F09E5.3 (Putative deoxyribose-phosphate aldolase), Caenorhabditis elegans

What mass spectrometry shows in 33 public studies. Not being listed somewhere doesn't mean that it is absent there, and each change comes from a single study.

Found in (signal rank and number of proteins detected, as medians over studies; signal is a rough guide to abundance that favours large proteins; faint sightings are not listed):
larva; rank 320 of 3300 (1 study)
L4 larva; rank 360 of 3800 (2 studies, 290 to 430)
dauer larva; rank 340 of 3100 (1 study)
whole body; rank 480 of 4900 (10 studies, middle half 370 to 620)
whole animal; rank 510 of 4700 (4 studies, 380 to 590)
whole organism; rank 490 of 4100 (6 studies, 370 to 840)
young adult; rank 430 of 3000 (4 studies, 290 to 1100)
embryo; rank 340 of 1900 (1 study)
adult worm; rank 370 of 2100 (1 study)
intestine; rank 400 of 2100 (1 study)
whole worm; rank 380 of 1400 (1 study)
gonad; rank 670 of 2500 (1 study)
gravid adult; rank 940 of 3400 (1 study)

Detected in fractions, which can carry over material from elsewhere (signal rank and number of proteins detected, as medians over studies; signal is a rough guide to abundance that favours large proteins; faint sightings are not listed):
whole-animal lysate, soluble fraction; rank 410 of 4000 (1 study)
whole animal, insoluble fraction; rank 430 of 3900 (1 study)
whole-animal lysate, insoluble fraction; rank 430 of 2700 (1 study)
L4 larva, mitochondria; rank 1500 of 5900 (1 study)

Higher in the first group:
day 5 vs day 1 of adulthood, wild type — whole adult C. elegans worms — 1.5-fold (n=4)

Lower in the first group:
day 6 vs day 0, wild type — insoluble protein aggregates from Caenorhabditis elegans — 2.3-fold (n=3)

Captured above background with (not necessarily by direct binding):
GCN-1 pull-down vs N2 control — GFP-Trap pull-downs from Caenorhabditis elegans — 5.5-fold (n=3)

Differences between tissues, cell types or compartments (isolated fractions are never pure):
gonad vs intestine, single-worm tissue — Caenorhabditis elegans — 2.7-fold lower (n=6)
gonad vs intestine, tissue pooled from five worms — Caenorhabditis elegans — 5.1-fold lower (n=4)